# LSM4 – U6 snRNA-associated Sm-like protein LSm4 in Sus scrofa [A0A5G2RE37]

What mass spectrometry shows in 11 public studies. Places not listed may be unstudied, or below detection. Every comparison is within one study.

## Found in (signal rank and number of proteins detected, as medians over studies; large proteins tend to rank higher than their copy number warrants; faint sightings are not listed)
  duodenum  no. 910 of 3500 (1 study)
  proximal colon  no. 980 of 3500 (1 study)
  lung  no. 1300 of 6100 (1 study)
  liver  no. 1500 of 5600 (1 study)
  pituitary gland  no. 1800 of 6400 (1 study)
  pancreas  no. 1800 of 6000 (1 study)
  stomach pylorus  no. 1300 of 3000 (1 study)
  cecum  no. 1500 of 3500 (1 study)
  IPEC-J2 cells (Sus scrofa with Salmonella enterica)  no. 1200 of 2100 (1 study)
  lung  no. 2000 of 4600 (1 study)
  skeletal muscle  no. 1900 of 3000 (1 study)
  anterior pituitary cells  no. 3500 of 6400 (1 study)
  endometrium  no. 3300 of 5100 (1 study)
  longissimus dorsi muscle  no. 3400 of 5100 (1 study)

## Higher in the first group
  6 months vs 0 months old, large-body Lijiang pigs [longissimus dorsi muscle of large-body Lijiang pigs]: 2.5× (n=3)